# Golgi-localized, gamma-adaptin ear containing, ARF binding protein (Gga), Drosophila melanogaster

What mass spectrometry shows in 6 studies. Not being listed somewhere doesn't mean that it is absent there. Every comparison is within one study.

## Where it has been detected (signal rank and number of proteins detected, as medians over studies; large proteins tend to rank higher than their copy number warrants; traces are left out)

- S2R+ cells  no. 1700 of 4200 (1 study)
- testis  no. 2400 of 5700 (1 study)
- larva  no. 2300 of 5100 (2 studies, 2100 to 2600)
- prepupa  no. 3100 of 6900 (1 study)
- head  no. 3100 of 5800 (2 studies, 2800 to 3500)